Title: Zinc finger protein 516 (ZNF516), Homo sapiens

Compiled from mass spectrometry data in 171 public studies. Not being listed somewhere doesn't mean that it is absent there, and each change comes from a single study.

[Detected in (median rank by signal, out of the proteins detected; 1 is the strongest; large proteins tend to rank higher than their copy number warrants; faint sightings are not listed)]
- SK-MEL-239 cells; #620 of 4700 (1 study)
- vertebra bone marrow; #920 of 5400 (1 study)
- NCI-H929 cells; #2000 of 8500 (1 study)
- SIG-M5 cells; #1700 of 5800 (1 study)
- iPSC-derived neuronal cells; #2200 of 7600 (1 study)
- JJN-3 cells; #2400 of 8400 (1 study)
- embryoid bodies; #2200 of 7200 (1 study)
- MEL202 R625G-DEG cells; #2300 of 7900 (1 study)
- KBM-7 cells; #2300 of 7500 (1 study)
- A2780 cells; #2300 of 7300 (1 study)
- induced hepatocytes; #2100 of 5900 (1 study)
- HL-60 cells; #2100 of 5900 (1 study)
- MV4-11 cells; #2400 of 6300 (6 studies, 2100 to 4800)
- peripheral blood leukemia cells; #2400 of 5800 (1 study)
- OCI-AML3 cells; #2300 of 5200 (2 studies, 1800 to 2700)
- OCI-AML2 cells; #2300 of 5200 (2 studies)
- iPSC-derived midbrain progenitor cells; #2700 of 6700 (1 study)
- vertebra; #2500 of 5700 (1 study)
- ML-2 cells; #2600 of 5800 (1 study)
- iPSC-derived cardiomyocytes; #3600 of 11000 (1 study)
- MM6 cells; #2700 of 5900 (1 study)
- PLB-985 cells; #2700 of 5900 (1 study)
- EOL-1 cells; #2900 of 5900 (1 study)
- neural stem cells; #3500 of 8400 (2 studies, 3300 to 3700)
- Mono-Mac-6 cells; #3000 of 6000 (1 study)
- THP-1 cells; #3000 of 6100 (9 studies, middle half 2700 to 3400)
- SKM-1 cells; #3000 of 6000 (1 study)
- HaCaT cells (Homo sapiens with Human alphaherpesvirus 1); #3200 of 6600 (1 study)
- neural progenitor cells; #3400 of 7500 (2 studies, 2900 to 3900)
- THP-1 macrophages; #2800 of 4800 (3 studies, 500 to 3200)
- U2OS cells; #3600 of 8000 (3 studies, 2200 to 5100)
- THP-1 macrophages (Homo sapiens with Vaccinia virus); #3500 of 7200 (1 study)
- cerebral organoids; #2900 of 5100 (2 studies, 1700 to 4200)
- MelJuSo cells; #3400 of 6700 (1 study)
- tumor; #3300 of 6200 (1 study)
- HaCaT cells; #3400 of 6600 (1 study)
- testis; #3200 of 5700 (1 study)
- cancer cell lines; #3600 of 7300 (1 study)
- Huh7 cells; #4000 of 8700 (4 studies, 3800 to 5100)
- HFFF-TERT fibroblasts (Homo sapiens with human cytomegalovirus); #3600 of 7300 (1 study)
- NB4 cells; #3300 of 6000 (1 study)
- VL-17A cells; #3400 of 6100 (1 study)
- TIG-3 cells; #3500 of 6700 (1 study)
- HAP1 cells; #3700 of 7100 (6 studies, 2800 to 5600)
- OCI-AML5 cells; #3400 of 5900 (1 study)
- Huh7 cells (Homo sapiens with Severe acute respiratory syndrome coronavirus 2); #3900 of 7600 (1 study)
- induced pluripotent stem cells; #4000 of 7800 (5 studies, 2500 to 4800)
- iPSC-derived neural cells; #4100 of 8300 (1 study)
- pelvis; #3300 of 5400 (1 study)
- THP-1 cells (Homo sapiens with Semliki Forest virus); #3200 of 4900 (1 study)
- HEK293T cells; #3700 of 6300 (5 studies, 2200 to 4900)
- LP-1 cells; #4200 of 8100 (1 study)
- U-937 cells; #3500 of 5800 (1 study)
- embryonic stem cells; #4400 of 9000 (3 studies, 2800 to 4800)
- 293T cells (Homo sapiens with Severe acute respiratory syndrome coronavirus 2); #4000 of 7600 (1 study)
- 293T cells; #4100 of 7600 (1 study)
- HFFF-TERT fibroblasts (Homo sapiens with Human betaherpesvirus 5); #4200 of 7800 (1 study)
- mesangial cells; #3900 of 6800 (1 study)
- MCF7 cells; #3600 of 5600 (4 studies, 1800 to 5500)
- HepG2 cells; #4200 of 7700 (8 studies, middle half 3700 to 4700)
- N/TERT-1 keratinocytes; #4000 of 6900 (1 study)
- OV231 cells; #4100 of 7200 (1 study)
- MOLM-13 cells; #4200 of 7600 (2 studies, 3200 to 5300)
- Kasumi-1 cells; #3500 of 5200 (2 studies, 3000 to 4000)
- LPS141 cells; #4000 of 6600 (1 study)
- HEK293 Flp-In cells; #4500 of 8400 (1 study)
- Huh7 cells (Homo sapiens with MERS coronavirus); #4100 of 6900 (1 study)
- OVCAR-3 cells; #4300 of 7300 (1 study)
- SK-MEL-28 cells; #5300 of 11000 (1 study)
- HCT116 cells; #4600 of 8200 (2 studies, 2800 to 6400)
- LS180 cells; #5400 of 11000 (1 study)
- foreskin fibroblasts; #4500 of 7200 (1 study)
- CD34+ hematopoietic stem/progenitor cells; #4400 of 7000 (1 study)
- midbrain organoids; #4200 of 6300 (1 study)
- OPM-2 cells; #4800 of 8100 (1 study)
- SK-N-BE(2) cells; #4600 of 7600 (1 study)
- SH-SY5Y cells; #5200 of 9400 (4 studies, 4700 to 5700)
- mesenchymal stem cells; #4400 of 6900 (2 studies, 3800 to 5100)
- fibroblasts (Homo sapiens with Human betaherpesvirus 5); #4500 of 6900 (1 study)
- skin tumor; #4400 of 6500 (1 study)
- Flp-In T-REx 293 cells; #5000 of 8300 (1 study)
- MD55A3 cells; #4900 of 7700 (1 study)
- Mast97 cells; #5300 of 8700 (1 study)
- SEM cells; #5100 of 8100 (1 study)
- Hep3B2.1-7 cells; #4600 of 6600 (1 study)
- TT cells; #5100 of 8100 (1 study)
- iPSC-derived macrophages; #5400 of 9100 (1 study)
- induced neurons; #5000 of 7600 (3 studies, 1700 to 5000)
- MDA-MB-468 cells; #6000 of 11000 (1 study)
- WM239A cells; #4900 of 7100 (1 study)
- HEK293 cells; #5600 of 8700 (7 studies, 3900 to 5900)
- MAST109 cells; #5600 of 8700 (1 study)
- lentoid bodies; #5600 of 8700 (1 study)
- KCNR cells; #5800 of 8700 (1 study)
- COR-L24 cells; #5800 of 8500 (1 study)
- 1321N1 cells; #6700 of 11000 (1 study)
- kidney tubular epithelial cells; #6400 of 9200 (1 study)

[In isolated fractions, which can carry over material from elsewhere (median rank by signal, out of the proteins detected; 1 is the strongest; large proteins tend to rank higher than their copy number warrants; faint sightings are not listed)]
- Huh7 cells, nucleus; #860 of 4200 (1 study)

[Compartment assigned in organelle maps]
- nucleus; NCI-H1975 cells, NCI-H2009 cells, NCI-H727 cells, HEK293 cells, iNeurons
- chromatin; U2OS cells, THP-1 cells
- nucleosol; HCC827 cells, MCF7 cells, NCI-H322 cells

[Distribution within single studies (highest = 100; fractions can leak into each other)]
- bone cancer cell lines 100, haematopoietic and lymphoid cancer cell lines 51, biliary tract cancer cell lines 46, upper aerodigestive tract cancer cell lines 45, down to prostate cancer cell lines 7
- HCC1569 cells 100, MCF7 cells 75, LCC2 cells 49, HCC1937 cells 27, down to SK-BR-3 cells 19
- MCF7 cells 100, HCC1143 cells 93, HCC1419 cells 86, SUM149PT cells 78, down to MDA-MB-157 cells 44
- HCC1599 cells 100, MDA-MB-468 cells 76, HCC2157 cells 67, MDA-MB-231 cells 64, down to BT-549 cells 32
- embryoid bodies 100, foreskin fibroblasts 37, induced pluripotent stem cells 14
- embryoid bodies 100, foreskin fibroblasts 55, embryonic stem cells 47
- SIG-M5 cells 100, OCI-AML2 cells 61, MV4-11 cells 58, ML-2 cells 50, down to HEL92.1.7 cells 4
- RCH-ACV cells 100, Kasumi-9 cells 91, MN-60 cells 81, SEM cells 72, down to PEER cells 14
- fractions of neural stem cells: nucleus 100, whole 25, cytosol 10
- fractions of HEK293T cells: microsomes 100, REEP5-positive ER membrane vesicles 62, whole 47

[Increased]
- gefitinib (48 h) vs untreated, both with control siRNA, in human A431 epidermoid carcinoma cells: 1.3× (n=3)
- WEHI-092 (10 µM, 6 h) vs DMSO, in human DLD-1 colorectal cancer cells: 1.7× (n=5)
- WEHI-092 (6 h) vs DMSO, in human DLD-1 colorectal adenocarcinoma cells: 1.7× (n=5)
- embryoid bodies vs iPSCs, in embryoid bodies differentiated from human hi12 iPSCs vs human hi12 induced pluripotent stem cells: 6.9× (n=3)
- embryoid body differentiation vs undifferentiated stem cells, in embryoid bodies differentiated from human H9 embryonic stem cells vs human H9 embryonic stem cells: 2.1× (n=3)
- BRG1 knockout after 8 months vs early time point, in human HCT116 colorectal cancer cells: 2× (n=2)
- chronic heat stress 39 °C for 4 days vs 37 °C, wild type, in human HEK293T cells: 1.5× (n=3)
- MG132 (from 2 h after infection) vs no MG132, in vaccinia virus infection at 12 h, in human HFFF-TERT fibroblasts: 1.9× (n=3)
- Ngn2-induced neurons (18 days) vs hiPSCs, in human hiPSC-derived Ngn2-induced neurons vs human hiPSCs: 27× (n=2)
- day 1 vs day 0 of neuronal differentiation, in H9 human embryonic stem cells differentiating into induced neurons by NGN2 induction: 1.9× (n=2)
- day 2 vs day 0 of neuronal differentiation, in H9 human embryonic stem cells differentiating into induced neurons by NGN2 induction: 3.9× (n=2)
- day 4 vs day 0 of neuronal differentiation, in H9 human embryonic stem cells differentiating into induced neurons by NGN2 induction: 4.5× (n=2)
- day 6 vs day 0 of neuronal differentiation, in H9 human embryonic stem cells differentiating into induced neurons by NGN2 induction: 4.5× (n=2); this study has 3 more such comparisons
- day 3 of neuronal differentiation vs undifferentiated iPSCs, in human KOLF2.1J iPSCs differentiated into neurons in culture: 7.3× (n=5)
- day 3 vs day 0 of doxycycline-induced NGN3 differentiation, in human NGN3-inducible iPSC-derived neurons (NGN3m line) differentiated in culture: quantified only in Day 3 (n=3)
- day 5 vs day 0 of doxycycline-induced NGN3 differentiation, in human NGN3-inducible iPSC-derived neurons (NGN3m line) differentiated in culture: quantified only in Day 5 (n=3)
- day 4 of differentiation vs day 0 iPSCs, in human Ff-I01 iPSCs differentiated into hepatocyte-like cells in 2D culture: 2.4× (n=2)
- day 7 of differentiation vs day 0 iPSCs, in human Ff-I01 iPSCs differentiated into hepatocyte-like cells in 2D culture: 2.1× (n=3)
- day 9 of differentiation vs day 0 iPSCs, in human Ff-I01 iPSCs differentiated into hepatocyte-like cells in 2D culture: 2.1× (n=3)
- day 11 of differentiation vs day 0 iPSCs, in human Ff-I01 iPSCs differentiated into hepatocyte-like cells in 2D culture: 2.4× (n=3)
- erdafitinib-resistant vs parental, in human JMSU1 bladder cancer cells: 1.6× (n=3)
- large cell neuroendocrine carcinoma vs adenocarcinoma, in early-stage non-small cell lung cancer tumours: 1.9× (n=10)

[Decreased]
- SARS-CoV-2 infection (24 h) vs mock, in human Calu-3 cells: 1.5× (n=3)
- STM METTL3 inhibitor vs DMSO, in cultured human cells: 1.4× (n=4)
- 14 days of differentiation (PBS) vs undifferentiated, in human neural stem cells differentiated in culture for 14 days vs human neural stem cells in culture: 1.5× (n=3)
- DAP5 shRNA knockdown vs non-targeting shRNA, in human H9 embryonic stem cells grown on Matrigel after passage on mouse feeder fibroblasts: 4.6× (n=4)
- narciclasine (24 h) vs DMSO, in human HMC3 microglial cells: 1.9× (n=3)
- Zika virus infection vs mock, in empty-vector control cells, in human Huh7.5 hepatoma cells transduced with lentivirus: quantified only in control mock (n=4)
- Inflachromene (5 days) vs untreated, in proliferative early-passage human IMR90 lung fibroblasts: 1.5× (n=3)
- day 7 of neuronal induction vs undifferentiated iPSCs, in human iPSC-derived cells carrying doxycycline-inducible NGN2, cultured feeder-free: 1.9× (n=3)
- day 14 of neuronal induction vs undifferentiated iPSCs, in human iPSC-derived cells carrying doxycycline-inducible NGN2, cultured feeder-free: 1.7× (n=3)
- iPSC-derived endothelial cells (day 21) vs undifferentiated iPSCs, in human iPSC-derived endothelial cells vs human induced pluripotent stem cells: 5.2× (n=3)
- chronic BRAF-inhibitor resistant vs parental, both DMSO-treated, in human K029A melanoma cells: 1.5× (n=3)
- long-term estrogen-deprived (LTED) vs parental, both serum-starved and unstimulated, in human MCF7 breast cancer cells: quantified only in parental 0 min (n=3)
- palbociclib (7 days) vs DMSO, in serum-containing medium, in human MDA-MB-231 breast cancer cells: 1.4× (n=2)
- palbociclib (7 days) vs DMSO, serum-free medium for the last 24 h, in human MDA-MB-231 breast cancer cells: 1.4× (n=3)
- crenolanib plus HPI-1 combination vs DMSO control, in human MOLM-14 acute myeloid leukemia cells: 1.3× (n=3)
- M1 polarization (LPS + IFN-gamma) vs M2 polarization (IL-4 + IL-13), in in vitro polarized macrophages derived from blood monocytes of healthy donors: 7.9× (n=3)
- doxycycline-induced CDS2 knockout vs DMSO vehicle, in human OMM2.5 uveal melanoma cells expressing Cas9 with a doxycycline-inducible CDS2 sgRNA: 1.3× (n=3)
- day 59 duct-like organoids vs day 13 pancreatic progenitors, in pancreatic cells differentiated in vitro from human embryonic stem cell line HUES8: 1.7× (n=3)
- H2O2 (60 min) vs untreated, in chromatin fraction of human U2OS cells: 1.6× (n=4)
- DON vs untreated, in human U937 promonocytic cells: 1.4× (n=3)
- DON plus prostratin vs untreated, in human U937 promonocytic cells: 1.4× (n=3)
- etoposide-resistant WERI-ETOR vs parental WERI-RB1, in human WERI-RB1 retinoblastoma cells: 1.6× (n=5)
- aging vs control, in human WI-38 fibroblast cells: 1.9×

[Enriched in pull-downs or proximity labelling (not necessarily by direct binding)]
- PU.1 ΔQ-BirA vs NLS-BirA, in BirA fusion streptavidin pull-downs from human CTV-1 cells: 4.3× (n=3)
- EZH1 pull-down vs IgG control, cycling cells, in anti-EZH1 pull-downs from human fibroblasts vs anti-IgG pull-downs from human fibroblasts: quantified only in Cycling EZH1 (n=3)
- BirA*-GR pull-down vs BirA* alone, both with dexamethasone, in BioID streptavidin pull-downs of BirA*-GR from human Flp-In T-REx 293 cells vs streptavidin pull-downs of BirA* control from human Flp-In T-REx 293 cells: 190× (n=2)
- TurboID-PARP7 pull-down vs parental cells without TurboID, in streptavidin pull-downs of biotinylated proteins from human HAP1 cells: quantified only in TurboID-PARP7 (n=3)
- HDAC1-FLAG pull-down vs control pull-down, in anti-FLAG pull-downs from human HAP1 cells: 1500× (n=3)
- EPOP L40A pull-down vs GFP alone, in anti-FLAG pull-downs from human HEK293 cells stably expressing FLAG-HA-EPOP vs anti-FLAG pull-downs from human HEK293 cells stably expressing FLAG-HA-GFP: 2.5× (n=4)
- EPOP C-terminal mutant pull-down vs GFP alone, in anti-FLAG pull-downs from human HEK293 cells stably expressing FLAG-HA-EPOP vs anti-FLAG pull-downs from human HEK293 cells stably expressing FLAG-HA-GFP: 2.9× (n=4)
- BirA*-LSD1 pull-down vs BirA*-NLS, in streptavidin pull-downs from human HEK293T cells transiently expressing BirA* fusion proteins: 24× (n=3)
- HDAC1-BirA* pull-down vs BirA*-NLS, in streptavidin pull-downs from human HEK293T cells transiently expressing BirA* fusion proteins: 19× (n=3)
- BirA*-CoREST1 pull-down vs BirA*-NLS, in streptavidin pull-downs from human HEK293T cells transiently expressing BirA* fusion proteins: 58× (n=3)
- BirA*-PHF21A pull-down vs BirA*-NLS, in streptavidin pull-downs from human HEK293T cells transiently expressing BirA* fusion proteins: 13× (n=3)
- N-terminal BirA-PAX3-FOXO1 proximity labelling vs BirA alone, in streptavidin pull-downs of biotinylated proteins from human HEK293T cells: quantified only in N-BirA PAX3-FOXO1 (n=4)
- NRF2 E79Q miniTurbo pull-down vs NLS-miniTurbo control, in streptavidin pull-downs of biotinylated proteins from human HEK293T cells expressing miniTurbo fusions: 3× (n=3)
- ZNF746 miniTurbo pull-down (DMSO) vs NLS-miniTurbo control, in streptavidin pull-downs of biotinylated proteins from human HEK293T cells expressing miniTurbo fusions: 6.7× (n=3)
- IRF9-TurboID vs TurboID-GFP, both with IFN-α2 for 20 min, in streptavidin pull-downs of biotinylated proteins from human MRC-5/hTERT lung fibroblasts expressing TurboID fusions: quantified only in IRF9 20 min (n=3)
- C/EBPα p42-BirA vs BirA alone, in neutravidin pull-downs of biotinylated proteins from human NB4 cells expressing BirA ligase: 13× (n=8)
- C/EBPα p30-BirA vs BirA alone, in neutravidin pull-downs of biotinylated proteins from human NB4 cells expressing BirA ligase: 3.3× (n=4)
- EZH2 ProtA-TurboID vs IgG control, after DMSO, in human NCI-H69 small cell lung cancer cells: 2.9× (n=3)
- SMANTIS pulldown in NTC cells vs SMANTIS knockout cells, in SMANTIS antisense-oligonucleotide pull-downs from UV-crosslinked human THP-1 monocytic cells: 2.4× (n=4)
- YFP-PML pull-down vs wild-type control pull-down, both untreated, in anti-GFP nanobody pull-downs from nuclear extracts of human U2OS cells: 2.9× (n=4)
- myc-BirA*-TLE1 proximity labelling vs myc-BirA* alone, in streptavidin pull-downs from human U2OS cells expressing myc-BirA* constructs: 3.6× (n=2)
- myc-BirA*-TLE3 proximity labelling vs myc-BirA* alone, in streptavidin pull-downs from human U2OS cells expressing myc-BirA* constructs: 3× (n=2)

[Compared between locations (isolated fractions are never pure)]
- nuclear fraction vs cytoplasmic fraction, in Homo sapiens HEK293F cells: quantified only in nucleus input (n=4)
- microsomes vs cell lysate, in human HEK293T cells expressing cleavable epitope-tagged REEP5: 2× higher (n=3)
- nucleus vs whole cell input, in human neural stem cells: 3.5× higher (n=4)
- nucleus vs cytosol, in human neural stem cells: 8.4× higher (n=4)
- skull vs pelvis, in Homo sapiens: 1.7× lower (n=15)
- skull vs vertebra, in Homo sapiens: 1.9× lower (n=15)

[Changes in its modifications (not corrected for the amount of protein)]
- K60 acetylation (Q92618): MS-275 (3 µM, 24 h) vs untreated, in human HAP1 cells: 1.4× higher (n=3)
- K60 acetylation (Q92618): HDAC3 knockout with catalytically inactive HDAC3 vs wild type, in human HAP1 cells: 1.6× higher (n=3)
- K723 acetylation (Q92618): HDAC3 knockout with catalytically inactive HDAC3 vs wild type, in human HAP1 cells: 1.5× higher (n=3)
- K907 acetylation (Q92618): MS-275 (3 µM, 24 h) vs untreated, in human HAP1 cells: 1.7× higher (n=3)
- K907 acetylation (Q92618): HDAC3 knockout with catalytically inactive HDAC3 vs wild type, in human HAP1 cells: 2.3× higher (n=3)
- K915 acetylation (Q92618): MS-275 (3 µM, 24 h) vs untreated, in human HAP1 cells: 1.6× higher (n=3)
- S116 phosphorylation (Q92618): hypoxia and glucose deprivation vs normoxia and glucose-replete, in human 5637 bladder cancer cells: quantified only in 5637 normoxia (n=3)
- S116 phosphorylation (Q92618): MRTX1257 (24 h) vs DMSO, in human NCI-H358 lung cancer cells: 1.8× lower (n=4)
- S116 phosphorylation (Q92618): DYRK1A(WT)-SFB overexpression vs parental, in human RPE-1 retinal pigment epithelial cells: 1.4× lower (n=4)
- S116 phosphorylation (Q92618): kinase-dead DYRK1A(K188R)-SFB vs wild-type DYRK1A-SFB overexpression, in human RPE-1 retinal pigment epithelial cells: 1.6× higher (n=4)
- S116 phosphorylation (Q92618): SCF (8 min) vs untreated, in human skin-derived mast cells cultured from skin: 2.1× higher (n=3)
- S116 phosphorylation (Q92618): SCF (30 min) vs untreated, in human skin-derived mast cells cultured from skin: 3× higher (n=3)
- S116 phosphorylation (Q92618): SCF (8 min) vs untreated, in human skin-derived mast cells cultured from foreskin tissue: 2.1× higher (n=3)
- S116 phosphorylation (Q92618): SCF (30 min) vs untreated, in human skin-derived mast cells cultured from foreskin tissue: 3× higher (n=3)
- S16 phosphorylation (Q92618): MRTX1257 (24 h) vs DMSO, in human NCI-H358 lung cancer cells: 1.3× higher (n=4)
- S16 phosphorylation (Q92618): 1 day vs 0 min of differentiation, in human pluripotent stem cells differentiating into cerebral organoids: 1.4× higher (n=4)
- S16 phosphorylation (Q92618): 4 days vs 0 min of differentiation, in human pluripotent stem cells differentiating into cerebral organoids: 2.8× higher (n=4)
- S16 phosphorylation (Q92618): 8 days vs 0 min of differentiation, in human pluripotent stem cells differentiating into cerebral organoids: 2.6× higher (n=4)
- S482 phosphorylation (Q92618): 10% serum (10 min) vs untreated, in human cardiac myocytes (HCM) in culture: 6.3× higher (n=4)
- S546 phosphorylation (Q92618): vvDD-IL2 vaccinia virus infection vs mock, in human PANC-1 pancreatic carcinoma cells: 1.3× higher (n=4)
- S546 phosphorylation (Q92618): 1 day vs 0 min of differentiation, in human pluripotent stem cells differentiating into cerebral organoids: 1.4× higher (n=4)
- S546 phosphorylation (Q92618): 4 days vs 0 min of differentiation, in human pluripotent stem cells differentiating into cerebral organoids: 2.9× higher (n=4)
- S546 phosphorylation (Q92618): 8 days vs 0 min of differentiation, in human pluripotent stem cells differentiating into cerebral organoids: 2.4× higher (n=4)
- S852 phosphorylation (Q92618): 1 day vs 0 min of differentiation, in human pluripotent stem cells differentiating into cerebral organoids: 1.6× higher (n=4)
- S852 phosphorylation (Q92618): 4 days vs 0 min of differentiation, in human pluripotent stem cells differentiating into cerebral organoids: 3.3× higher (n=4)
- S852 phosphorylation (Q92618): 8 days vs 0 min of differentiation, in human pluripotent stem cells differentiating into cerebral organoids: 3.2× higher (n=4)
- S926 phosphorylation (Q92618): 30 min anti-IgM stimulation vs unstimulated, both with DMSO solvent, in human BL-2 Burkitt lymphoma cells: 1.7× lower (n=2)
- S926 phosphorylation (Q92618): 10% serum (10 min) vs untreated, in human cardiac myocytes (HCM) in culture: 14× lower (n=4)
- S926 phosphorylation (Q92618): 10% serum (10 min) vs untreated, in human HaCaT cells: 2.4× lower (n=4)
- T930 phosphorylation (Q92618): MRTX1257 (24 h) vs DMSO, in human NCI-H358 lung cancer cells: 1.5× higher (n=4)
- T930 phosphorylation (Q92618): MRTX1257 (72 h) vs DMSO, in human NCI-H358 lung cancer cells: 1.4× lower (n=4)
- T930 phosphorylation (Q92618): MRTX1257 (24 h) vs DMSO, in human MIA PaCa-2 pancreatic cancer cells: 1.4× higher (n=4)
- T930 phosphorylation (Q92618): copanlisib (24 h) vs vehicle control (24 h), in human pancreatic ductal adenocarcinoma cells: 2.1× higher (n=3)
- T930 phosphorylation (Q92618): copanlisib plus subasumstat (24 h) vs vehicle control (24 h), in human pancreatic ductal adenocarcinoma cells: 2.8× higher (n=3)
- T930 phosphorylation (Q92618): SCF (30 min) vs untreated, in human skin-derived mast cells cultured from skin: 1.7× lower (n=3)
- T930 phosphorylation (Q92618): SCF (30 min) vs untreated, in human skin-derived mast cells cultured from foreskin tissue: 1.7× lower (n=3)
- T930 phosphorylation (Q92618): 1 day vs 0 min of differentiation, in human pluripotent stem cells differentiating into cerebral organoids: 1.6× higher (n=4)
- T930 phosphorylation (Q92618): 4 days vs 0 min of differentiation, in human pluripotent stem cells differentiating into cerebral organoids: 2.7× higher (n=4)
- T930 phosphorylation (Q92618): 8 days vs 0 min of differentiation, in human pluripotent stem cells differentiating into cerebral organoids: 3.2× higher (n=4)